Drosophila melanogaster Obp99c (GEO07291p1)

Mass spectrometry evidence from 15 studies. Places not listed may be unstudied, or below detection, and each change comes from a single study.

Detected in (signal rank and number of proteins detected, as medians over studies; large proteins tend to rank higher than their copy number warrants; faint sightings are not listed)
* larva; #150 of 5100 (2 studies, 70 to 220)
* prepupa; #180 of 6900 (1 study)
* whole body; #220 of 3100 (3 studies, 140 to 410)
* head; #470 of 5300 (3 studies, 460 to 860)
* testis; #690 of 5700 (1 study)
* flight muscle; #620 of 2200 (1 study)
* embryo; #670 of 1600 (1 study)
* male accessory gland; #950 of 1500 (1 study)

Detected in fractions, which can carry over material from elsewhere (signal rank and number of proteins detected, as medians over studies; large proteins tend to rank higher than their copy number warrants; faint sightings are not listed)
* brain, mitochondria; #480 of 2000 (1 study)

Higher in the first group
* indirect flight muscles of adult Drosophila melanogaster; salm knockdown vs wild type: 3.1× (n=2)

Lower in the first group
* dissected guts of adult male Drosophila melanogaster; P. entomophila infection (6 h) vs uninfected: 1.6× (n=5)
* dissected guts of adult male Drosophila melanogaster; P. entomophila infection (16 h) vs uninfected: 1.8× (n=5)
* dissected guts of adult female Drosophila melanogaster; P. entomophila infection (16 h) vs uninfected: 1.7× (n=5)

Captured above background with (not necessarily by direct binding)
* NeutrAvidin pull-downs of biotinylated proteins from fat body of Drosophila melanogaster larvae 6 h after wing imaginal disc ablation; Golgi Mgat2-TurboID vs cytosolic V5-TurboID labeling: 210× (n=3)
* NeutrAvidin pull-downs of biotinylated proteins from fat body of Drosophila melanogaster larvae 6 h after wing imaginal disc ablation; ER BirA*G3-ER vs cytosolic V5-TurboID labeling: 61× (n=3)
* NeutrAvidin pull-downs of biotinylated proteins from fat body of Drosophila melanogaster larvae 0 h after wing imaginal disc ablation; Golgi Mgat2-TurboID vs cytosolic V5-TurboID labeling: 250× (n=3)
* NeutrAvidin pull-downs of biotinylated proteins from fat body of Drosophila melanogaster larvae 0 h after wing imaginal disc ablation; ER BirA*G3-ER vs cytosolic V5-TurboID labeling: 55× (n=3); this study has 3 more such comparisons
* biotinylated proteins pulled down from larval hemolymph of Drosophila melanogaster expressing a biotin ligase in the fat body; Golgi Mgat2-TurboID vs lacZ control without TurboID: 17× (n=3)
* biotinylated proteins pulled down from larval hemolymph of Drosophila melanogaster expressing a biotin ligase in the fat body; Golgi Mgat2-TurboID vs cytosolic V5-TurboID: 18× (n=3)
* biotinylated proteins pulled down from larval hemolymph of Drosophila melanogaster expressing a biotin ligase in the fat body; ER BirA*G3-ER vs lacZ control without TurboID: 8.7× (n=3)

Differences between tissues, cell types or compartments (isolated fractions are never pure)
* Drosophila melanogaster; jump muscle vs flight muscle: 2.3× higher (n=2)